CL 18:2_18:1_18:2_18:2

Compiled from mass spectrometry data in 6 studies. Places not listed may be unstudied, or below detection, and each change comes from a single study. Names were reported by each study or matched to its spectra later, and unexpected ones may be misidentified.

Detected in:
* left ventricle (Homo sapiens)	2 studies
* skeletal muscle (Danio rerio)	1 study
* A375 cells (Homo sapiens)	1 study
* RCC4 cells (Homo sapiens)	1 study
* bone marrow-derived macrophages (Mus musculus)	1 study

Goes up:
* human A375 melanoma cells | vemurafenib-resistant vs parental | 2.5× (n=4)
* bone marrow-derived macrophages from mice | LPS plus IFNγ vs untreated | 4.9× (n=4)